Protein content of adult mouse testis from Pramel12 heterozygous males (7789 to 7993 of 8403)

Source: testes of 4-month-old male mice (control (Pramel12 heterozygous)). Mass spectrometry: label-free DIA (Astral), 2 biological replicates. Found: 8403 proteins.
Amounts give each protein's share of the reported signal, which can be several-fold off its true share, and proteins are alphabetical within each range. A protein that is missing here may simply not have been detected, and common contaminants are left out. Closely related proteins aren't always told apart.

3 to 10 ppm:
Acot10 (Acyl-coenzyme A thioesterase 10, mitochondrial); Acot12 (Acetyl-coenzyme A thioesterase); Acsm3 (Acyl-coenzyme A synthetase ACSM3, mitochondrial); Actmap (Actin maturation protease); Akap7 (A-kinase anchor protein 7 isoform gamma); Akap9 (A-kinase anchor protein 9); Anapc11 (Anaphase-promoting complex subunit 11); Aox1 (Aldehyde oxidase 1); Arhgef37 (Rho guanine nucleotide exchange factor 37); Arvcf (Splicing regulator ARVCF); Atf2 (Cyclic AMP-dependent transcription factor ATF-2); Atf7 (Cyclic AMP-dependent transcription factor ATF-7); Atg14 (Beclin 1-associated autophagy-related key regulator); Atg4a (Cysteine protease ATG4A); Atp2a3 (Sarcoplasmic/endoplasmic reticulum calcium ATPase 3); Blm (RecQ-like DNA helicase BLM); Bmi1 (Polycomb complex protein BMI-1); Brd9 (Bromodomain-containing protein 9); Camk1 (Calcium/calmodulin-dependent protein kinase type 1); Ccdc154 (Coiled-coil domain-containing protein 154); Ccdc60 (Coiled-coil domain-containing protein 60); Ccnl2 (Cyclin-L2).
Cd14 (Monocyte differentiation antigen CD14); Cdc42ep3 (Cdc42 effector protein 3); Cdca8 (Borealin); Cdk6 (Cyclin-dependent kinase 6); Cdkl5 (Cyclin-dependent kinase-like 5); Ceacam2 (Cell adhesion molecule CEACAM2); Cep164 (Centrosomal protein of 164 kDa); CH076_MOUSE (Uncharacterized protein C8orf76 homolog); Chchd1 (Small ribosomal subunit protein mS37); Chfr (E3 ubiquitin-protein ligase CHFR); Chit1 (Chitotriosidase-1); Chpf (Chondroitin sulfate synthase 2); Cimap2 (Ciliary microtubule-associated protein 2); Cnot6 (CCR4-NOT transcription complex subunit 6); Cntrob (Centrobin); Cpxm1 (Probable carboxypeptidase X1); Cramp1 (Protein cramped-like); Csdc2 (Cold shock domain-containing protein C2); Ctdsp1 (Carboxy-terminal domain RNA polymerase II polypeptide A small phosphatase 1); Cxadr (Coxsackievirus and adenovirus receptor homolog); Cyp46a1 (Cholesterol 24-hydroxylase); Cyth3 (Cytohesin-3).
Dok1 (Docking protein 1); Dusp15 (Dual specificity protein phosphatase 15); Dusp29 (Dual specificity phosphatase 29); Dysf (Dysferlin); Efcab3 (EF-hand calcium-binding domain-containing protein 3); Eif2ak4 (eIF-2-alpha kinase GCN2); Eif4ebp1 (Eukaryotic translation initiation factor 4E-binding protein 1); Elac1 (Zinc phosphodiesterase ELAC protein 1); Emilin1 (EMILIN-1); Enpp2 (Autotaxin); ENV1_MOUSE (MLV-related proviral Env polyprotein); Epb42 (Protein 4.2); Exog (Nuclease EXOG, mitochondrial); Ezh1 (Histone-lysine N-methyltransferase EZH1); Fam228b (Protein FAM228B); Fbn2 (Fibrillin-2); Fkbp11 (Peptidyl-prolyl cis-trans isomerase FKBP11); Flywch2 (FLYWCH family member 2); Foxj3 (Forkhead box protein J3); Frat2 (GSK-3-binding protein FRAT2); Frs2 (Fibroblast growth factor receptor substrate 2); Gen1 (Flap endonuclease GEN homolog 1).
Gja6 (Gap junction alpha-6 protein); Gpat4 (Glycerol-3-phosphate acyltransferase 4); Gpr37 (Prosaposin receptor GPR37); Grb10 (Growth factor receptor-bound protein 10); Gskip (GSK3B-interacting protein); Gtpbp8 (GTP-binding protein 8); Haus8 (HAUS augmin-like complex subunit 8); Hdac11 (Histone deacetylase 11); Heg1 (Protein HEG homolog 1); Hmgcr (3-hydroxy-3-methylglutaryl-coenzyme A reductase); Ifit1 (Antiviral innate immune response effector IFIT1); Inf2 (Inverted formin-2); Itgb1bp1 (Integrin beta-1-binding protein 1); Izumo3 (Izumo sperm-egg fusion protein 3); K0930_MOUSE (Uncharacterized protein KIAA0930 homolog); Kctd5 (BTB/POZ domain-containing protein KCTD5); Kptn (KICSTOR complex protein kaptin); Limd1 (LIM domain-containing protein 1); Lrrc20 (Leucine-rich repeat-containing protein 20); Lrrc75a (Leucine-rich repeat-containing protein 75A); Lrrk2 (Leucine-rich repeat serine/threonine-protein kinase 2); Lrrn4 (Leucine-rich repeat neuronal protein 4).
Lysmd1 (LysM and putative peptidoglycan-binding domain-containing protein 1); Lyz2 (Lysozyme C-2); Magi1 (Membrane-associated guanylate kinase, WW and PDZ domain-containing protein 1); Map3k5 (Mitogen-activated protein kinase kinase kinase 5); Mcm8 (DNA helicase MCM8); Mcur1 (Mitochondrial calcium uniporter regulator 1); Mettl23 (Histone-arginine methyltransferase METTL23); Mknk1 (MAP kinase-interacting serine/threonine-protein kinase 1); Mocs1 (Molybdenum cofactor biosynthesis protein 1); Mok (MAPK/MAK/MRK overlapping kinase); Mrc2 (C-type mannose receptor 2); Mrps12 (Small ribosomal subunit protein uS12m); Mthfs (5-formyltetrahydrofolate cyclo-ligase); Mtif3 (Translation initiation factor IF-3, mitochondrial); Myzap (Myocardial zonula adherens protein); Mzt1 (Mitotic-spindle organizing protein 1); N4bp2l1 (NEDD4-binding protein 2-like 1); Nckap1l (Nck-associated protein 1-like); Ndfip1 (NEDD4 family-interacting protein 1); Ndrg4 (Protein NDRG4); Noct (Nocturnin); Notch2 (Neurogenic locus notch homolog protein 2).
Nphp3 (Nephrocystin-3); Nr2c2 (Nuclear receptor subfamily 2 group C member 2); Nr3c1 (Glucocorticoid receptor); Nrip2 (Nuclear receptor-interacting protein 2); Nsl1 (Kinetochore-associated protein NSL1 homolog); Ogfod1 (Prolyl 3-hydroxylase OGFOD1); Ophn1 (Oligophrenin-1); Oxnad1 (Oxidoreductase NAD-binding domain-containing protein 1); P2rx4 (P2X purinoceptor 4); Paqr8 (Membrane progestin receptor beta); Pcnx1 (Pecanex-like protein 1); Phc3 (Polyhomeotic-like protein 3); Phf21a (PHD finger protein 21A); Pkd2 (Polycystin-2); Pkd2l2 (Polycystin-2-like protein 2); Pla2r1 (Secretory phospholipase A2 receptor); Plekha1 (Pleckstrin homology domain-containing family A member 1); Plxdc2 (Plexin domain-containing protein 2); Podxl (Podocalyxin); Pola1 (DNA polymerase alpha catalytic subunit); Poll (DNA polymerase lambda); Prss48 (Serine protease 48).
Psmb9 (Proteasome subunit beta type-9); Rb1 (Retinoblastoma-associated protein); Rbm45 (RNA-binding protein 45); Rc3h2 (Roquin-2); Rdh10 (Retinol dehydrogenase 10); Rem1 (GTP-binding protein REM 1); Rfx5 (DNA-binding protein Rfx5); Rgma (Repulsive guidance molecule A); Rgs12 (Regulator of G-protein signaling 12); Rhox5 (Homeobox protein Rhox5); Rimklb (Beta-citrylglutamate synthase B); Rnf6 (E3 ubiquitin-protein ligase RNF6); Rnft1 (E3 ubiquitin-protein ligase RNFT1); Rpl7l1 (Large ribosomal subunit protein uL30-like 1); Sash1 (SAM and SH3 domain-containing protein 1); Sass6 (Spindle assembly abnormal protein 6 homolog); Scnm1 (Sodium channel modifier 1); Sgip1 (SH3-containing GRB2-like protein 3-interacting protein 1); Sh3rf1 (E3 ubiquitin-protein ligase SH3RF1); Sh3tc2 (SH3 domain and tetratricopeptide repeat-containing protein 2); Sik2 (Serine/threonine-protein kinase SIK2); Slc25a39 (Mitochondrial glutathione transporter SLC25A39).
Slc30a4 (Probable proton-coupled zinc antiporter SLC30A4); Slc35a1 (CMP-sialic acid transporter); Slc38a2 (Sodium-coupled neutral amino acid symporter 2); Slc5a3 (Sodium/myo-inositol cotransporter); Slc7a2 (Cationic amino acid transporter 2); Sox8 (Transcription factor SOX-8); Sp2 (Transcription factor Sp2); Spdl1 (Protein Spindly); Specc1 (Cytospin-B); Spem1 (Spermatid maturation protein 1); Spry4 (Protein sprouty homolog 4); Srd5a3 (Polyprenal reductase); Stard3 (StAR-related lipid transfer protein 3); Stau2 (Double-stranded RNA-binding protein Staufen homolog 2); Strip2 (Striatin-interacting proteins 2); Suv39h2 (Histone-lysine N-methyltransferase SUV39H2); Svop (Synaptic vesicle 2-related protein); Tab3 (TGF-beta-activated kinase 1 and MAP3K7-binding protein 3); Taok2 (Serine/threonine-protein kinase TAO2); Tent4b (Terminal nucleotidyltransferase 4B); Tgtp2 (T-cell-specific guanine nucleotide triphosphate-binding protein 2); Timeless (Protein timeless homolog).
Tm6sf1 (Transmembrane 6 superfamily member 1); Tm7sf3 (Transmembrane 7 superfamily member 3); Tmc6 (Transmembrane channel-like protein 6); Tmem176b (Transmembrane protein 176B); Tnfaip8l2 (Tumor necrosis factor alpha-induced protein 8-like protein 2); Tnrc6b (Trinucleotide repeat-containing gene 6B protein); Togaram1 (TOG array regulator of axonemal microtubules protein 1); Trim71 (E3 ubiquitin-protein ligase TRIM71); Trmu (Mitochondrial tRNA-specific 2-thiouridylase 1); Tspan5 (Tetraspanin-5); Tsr3 (18S rRNA aminocarboxypropyltransferase); Ttc23 (Tetratricopeptide repeat protein 23); Ttc9 (Tetratricopeptide repeat protein 9A); Ttc9c (Tetratricopeptide repeat protein 9C); Tube1 (Tubulin epsilon chain); Txlnb (Beta-taxilin); Tyk2 (Non-receptor tyrosine-protein kinase TYK2); Usf1 (Upstream stimulatory factor 1); Vill (Villin-like protein); Vwf (von Willebrand factor); Wdfy3 (WD repeat and FYVE domain-containing protein 3); Wdr46 (WD repeat-containing protein 46).
Yeats2 (YEATS domain-containing protein 2); Zbtb22 (Zinc finger and BTB domain-containing protein 22); Zbtb3 (Zinc finger and BTB domain-containing protein 3); Zc3h10 (Zinc finger CCCH domain-containing protein 10); Zdhhc24 (Probable palmitoyltransferase ZDHHC24); Zfp646 (Zinc finger protein 646); Zmat1 (Zinc finger matrin-type protein 1).